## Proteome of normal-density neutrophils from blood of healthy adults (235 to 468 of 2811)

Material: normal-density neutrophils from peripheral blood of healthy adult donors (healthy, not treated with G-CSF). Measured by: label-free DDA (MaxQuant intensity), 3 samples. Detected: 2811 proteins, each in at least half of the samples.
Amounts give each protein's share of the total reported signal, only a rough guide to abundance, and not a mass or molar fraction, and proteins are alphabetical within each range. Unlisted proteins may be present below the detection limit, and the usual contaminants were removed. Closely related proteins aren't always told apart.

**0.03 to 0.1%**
• ACTC1/ACTA1 [P68032]
• AHCY [P23526]
• AK2 [P54819]
• ALDOC [P09972]
• ALOX5AP [P20292]
• ANP32E [Q9BTT0]
• ANXA7 [P20073]
• AP1B1 [Q10567]
• APAF1 [O14727]
• APBB1IP [Q7Z5R6]
• APEX1 [P27695]
• APOBR [Q0VD83]
• ARHGAP1 [Q07960]
• ARHGAP25 [P42331]
• ARHGAP45 [Q92619]
• ARHGDIA [P52565]
• ARHGEF1 [Q92888]
• ARL8B [Q9NVJ2]
• ARRB2 [P32121]
• ASAH1 [Q13510]
• ATP2A3 [Q93084]
• ATP6V1B2 [P21281]
• BID [P55957]
• BIN2 [Q9UBW5]
• C5AR1 [P21730]
• CAB39 [Q9Y376]
• CAND1 [Q86VP6]
• CAPNS1 [P04632]
• CBX3 [Q13185]
• CCT3 [P49368]
• CCT4 [P50991]
• CCT5 [P48643]
• CCT8 [P50990]
• CD177 [Q8N6Q3]
• CD59 [P13987]
• CDA [P32320]
• CEACAM1 [P13688]
• CFP [P27918]
• COPA [P53621]
• CORO7 [P57737]
• COTL1 [Q14019]
• CPPED1 [Q9BRF8]
• CRISP3 [P54108]
• CS [O75390]
• CTSC [P53634]
• CTSS [P25774]
• CYP4F3 [Q08477]
• DBNL [Q9UJU6]
• DCTN1 [Q14203]
• DDX17 [Q92841]
• DIAPH1 [O60610]
• DNM2 [P50570]
• EIF4A1 [P60842]
• ELMO1 [Q92556]
• ERO1A [Q96HE7]
• ERP29 [P30040]
• EZR [P15311]
• FCGR3B [O75015]
• FCN1 [O00602]
• FES [P07332]
• FKBP1A [P62942]
• FLOT1 [O75955]
• FLOT2 [Q14254]
• FTL [P02792]
• GGH [Q92820]
• GLIPR2 [Q9H4G4]
• GNB2 [P62879]
• GRB2 [P62993]
• GRK2 [P25098]
• GSR [P00390]
• HADHA [P40939]
• HCK [P08631]
• HDGF [P51858]
• HIVEP3 [Q5T1R4]
• HNRNPA1/HNRNPA1L2 [P09651]
• HNRNPA3 [P51991]
• HNRNPC [P07910]
• HNRNPL [P14866]
• HNRNPM [P52272]
• HP1BP3 [Q5SSJ5]
• HSD17B11 [Q8NBQ5]
• HSPA4 [P34932]
• HSPD1 [P10809]
• ICAM3 [P32942]
• IDH1 [O75874]
• IGF2R [P11717]
• ILF3 [Q12906]
• IMPDH1 [P20839]
• INPP5D [Q92835]
• IQGAP2 [Q13576]
• LAMP1 [P11279]
• LASP1 [Q14847]
• LGALS3 [P17931]
• LMNB2 [Q03252]
• LPCAT2 [Q7L5N7]
• LRRFIP1 [Q32MZ4]
• LRRK2 [Q5S007]
• MAPK1 [P28482]
• MAPK14 [Q16539]
• MYO18A [Q92614]
• MYO1G [B0I1T2]
• NAGK [Q9UJ70]
• NAPA [P54920]
• NAPRT [Q6XQN6]
• NBEAL2 [Q6ZNJ1]
• NLRC4 [Q9NPP4]
• NSF [P46459]
• NT5C2 [P49902]
• OLR1 [P78380]
• OSTF1 [Q92882]
• OTUB1 [Q96FW1]
• PARK7 [Q99497]
• PDIA6 [Q15084]
• PDXK [O00764]
• PFKL [P17858]
• PGM2 [Q96G03]
• PIK3R4 [Q99570]
• PLEK [P08567]
• PLIN3 [O60664]
• PPP2R1A [P30153]
• PRAM1 [Q96QH2]
• PRCP [P42785]
• PRDX3 [P30048]
• PRKAR1A [P10644]
• PRKCD [Q05655]
• PRKCSH [P14314]
• PSMA6 [P60900]
• PSMA7 [O14818]
• PTPRJ [Q12913]
• PTX3 [P26022]
• QSOX1 [O00391]
• RAB14 [P61106]
• RAB21 [Q9UL25]
• RAB31 [Q13636]
• RAB3D [O95716]
• RAB5C [P51148]
• RAN [P62826]
• RETN [Q9HD89]
• RHOG [P84095]
• RNASE2 [P10153]
• RNPEP [Q9H4A4]
• ROCK1 [Q13464]
• RPN1 [P04843]
• RPN2 [P04844]
• RPS27A [P62979]
• RTN4 [Q9NQC3]
• SERPINB6 [P35237]
• SFPQ [P23246]
• SH3BGRL [O75368]
• SH3BGRL3 [Q9H299]
• SLC25A5 [P05141]
• SLC2A3/SLC2A14 [P11169]
• SOD2 [P04179]
• SQOR [Q9Y6N5]
• SRSF1 [Q07955]
• STAT3 [P40763]
• STK10 [O94804]
• STK4 [Q13043]
• STXBP2 [Q15833]
• SULT1A1/SULT1A2/SULT1A4/… [P50225]
• SUN2 [Q9UH99]
• SYK [P43405]
• TCIRG1 [Q13488]
• THUMPD2 [Q9BTF0]
• TPP1 [O14773]
• TWF2 [Q6IBS0]
• UBE2N [P61088]
• UGGT1 [Q9NYU2]
• UNC13D [Q70J99]
• VAV1 [P15498]
• VNN2 [O95498]
• VPS35 [Q96QK1]
• WARS1 [P23381]
• XPO1 [O14980]
• XRCC5 [P13010]
• YWHAE [P62258]
• YWHAQ [P27348]
• ZYX [Q15942]

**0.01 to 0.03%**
• ACAP1 [Q15027]
• AGL [P35573]
• AKR1A1 [P14550]
• ANP32A [P39687]
• ANP32B [Q92688]
• APEH [P13798]
• ARAP1 [Q96P48]
• ATG7 [O95352]
• ATP6V0D1 [P61421]
• CCDC88B [A6NC98]
• CCT2 [P78371]
• CCT6A [P40227]
• CORO1C [Q9ULV4]
• CR1 [P17927]
• CSK [P41240]
• CTSA [P10619]
• DOCK8 [Q8NF50]
• GDI1 [P31150]
• GLRX [P35754]
• GNG2 [P59768]
• GRN [P28799]
• GUSB [P08236]
• H1-10 [Q92522]
• HCLS1 [P14317]
• HEBP2 [Q9Y5Z4]
• HLA-C [P10321]
• HNRNPA0 [Q13151]
• HPRT1 [P00492]
• LYN [P07948]
• MCEMP1 [Q8IX19]
• ME2 [P23368]
• MICAL1 [Q8TDZ2]
• MME [P08473]
• MYH14 [Q7Z406]
• NIBAN1 [Q9BZQ8]
• PDIA4 [P13667]
• PEBP1 [P30086]
• PPP3CA [Q08209]
• PREX1 [Q8TCU6]
• PSMA4 [P25789]
• PTK2B [Q14289]
• RAB2A [P61019]
• RALB [P11234]
• S100A4 [P26447]
• SARS1 [P49591]
• SDCBP [O00560]
• SEPTIN7 [Q16181]
• SET [Q01105]
• SIRPA/SIRPB1 [P78324]
• SMC3 [Q9UQE7]
• SMCHD1 [A6NHR9]
• SNRPD3 [P62318]
• SRPK2 [P78362]
• TSN [Q15631]
• TUBB [P07437]
• YWHAG [P61981]